Title: CG11790, isoform A (CG11790) in Drosophila melanogaster

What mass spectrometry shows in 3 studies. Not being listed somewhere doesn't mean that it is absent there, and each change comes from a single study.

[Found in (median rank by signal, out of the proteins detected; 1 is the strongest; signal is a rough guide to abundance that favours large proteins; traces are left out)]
trachea | #290 of 700 (1 study)
whole body | #1800 of 3100 (1 study)

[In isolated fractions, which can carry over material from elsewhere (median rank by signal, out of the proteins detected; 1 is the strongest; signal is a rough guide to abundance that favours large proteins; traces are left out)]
S2 cells, lipid droplets | #690 of 4100 (1 study)